**SELENOM (Sep15_SelM domain-containing protein) in Gallus gallus**

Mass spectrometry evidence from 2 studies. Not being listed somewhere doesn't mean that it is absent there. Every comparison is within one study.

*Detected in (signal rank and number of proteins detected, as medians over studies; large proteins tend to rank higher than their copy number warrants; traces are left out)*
* brain  #3700 of 6300 (1 study)

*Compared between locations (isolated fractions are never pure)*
* migrasomes (collagen) vs cell body — Gallus gallus embryo cells — 2.5× higher (n=3)
* migrasomes (trypsin) vs cell body — Gallus gallus embryo cells — 2.4× higher (n=2)